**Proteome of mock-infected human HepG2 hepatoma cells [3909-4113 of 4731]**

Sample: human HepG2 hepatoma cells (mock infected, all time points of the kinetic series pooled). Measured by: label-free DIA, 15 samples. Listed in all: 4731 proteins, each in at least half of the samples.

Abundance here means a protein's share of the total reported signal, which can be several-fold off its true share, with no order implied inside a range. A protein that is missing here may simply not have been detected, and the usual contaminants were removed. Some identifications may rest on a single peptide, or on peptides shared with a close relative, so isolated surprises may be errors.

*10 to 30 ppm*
• AAR2
• AASDHPPT
• ABCA1
• ABCC4
• ABRACL
• ADNP
• ALDH3B1
• ANKS1A
• ARHGAP18
• ARHGAP22
• ASCC3
• ASNS
• BCAT1
• BLOC1S3
• BTF3
• C1orf122
• C3orf33
• C4BPA
• C5orf24
• CAMLG
• CBR4
• CCDC6
• CCDC90B
• CDYL
• CENPC
• CHORDC1
• CIAO1
• CIAPIN1
• CNOT7
• CNOT9
• CNST
• COBLL1
• COMMD3
• CRACD
• CSNK1A1
• CTH
• CUL2
• CUL5
• CXXC1
• DAAM1
• DCAF1
• DCP1A
• DDX20
• DHX29
• DNAJC17
• DNAJC2
• DOLK
• DOLPP1
• DSC2
• DUSP11
• EHBP1L1
• EPB41L5
• EPHA2
• ESAM
• EVI5L
• EXOC3
• EXT2
• FADS2
• FAM210A
• FKBP14
• GIT1
• GMDS
• GPRC5C
• GRIPAP1
• GTF2E2
• GTF2F2
• GTPBP1
• GTPBP6
• GUCD1
• GYS1
• HABP4
• HECTD1
• HMGXB4
• HNF1A
• IGF1R
• INPP5A
• INPP5J
• INTS11
• INTS6
• IRF2BPL
• LHPP
• LIPC
• LRIF1
• LSM12
• MAP1B
• MAP1S
• MAP2K4
• MAPT
• MCM7
• MED1
• MED14
• MED30
• MLST8
• MMP15
• MNAT1
• MPI
• MPP5
• MRS2
• MSH3
• MTRF1L
• MYO3B
• NDUFC2
• NDUFV3
• NEK9
• NELFB
• NFATC2
• NIF3L1
• NOM1
• NOS1AP
• NSMCE4A
• NUDCD3
• NUDT16
• OSBPL9
• OTOGL
• PACSIN2
• PAK2
• PAWR
• PCDH15
• PDCD4
• PEA15
• PEF1
• PGS1
• PHC3
• PIK3C3
• PLAA
• POM121
• PPM1F
• PPM1H
• PPP1R8
• PPP6R3
• PRKAA2
• PRKACA
• PRKACB
• PTBP2
• PTK2
• PTPRK
• PWWP2A
• PXN
• PZP
• RAB27A
• RAI1
• RALGAPA2
• RANBP6
• RAP2C
• RBM33
• RBM4B
• RFNG
• RIOX2
• RNF20
• RNF213
• RPA1
• SCAMP4
• SEPTIN8
• SERPINA5
• SH3D21
• SHC1
• SLC15A4
• SLC25A16
• SLC2A4
• SLC7A1
• SLC9A3R2
• SMC6
• SMYD5
• SNRPE
• SNRPF
• SNX15
• SORBS1
• SPATS2
• SPP1
• STAM2
• STRN
• STX16
• SYAP1
• TAF6L
• TAF8
• TAOK2
• TBCB
• TBP
• THAP5
• TLN2
• TMBIM6
• TMEM168
• TMEM237
• TOX4
• TRADD
• TRIM33
• TRUB1
• TSPAN1
• TTC37
• UBA3
• UBE3A
• UBXN8
• UNC13D
• UROD
• USP6NL
• VCAN
• VPS33B
• VPS39
• WASH6P
• XRCC1
• XYLT2
• ZC3H11A
• ZFC3H1
• ZMYM3
• ZMYM4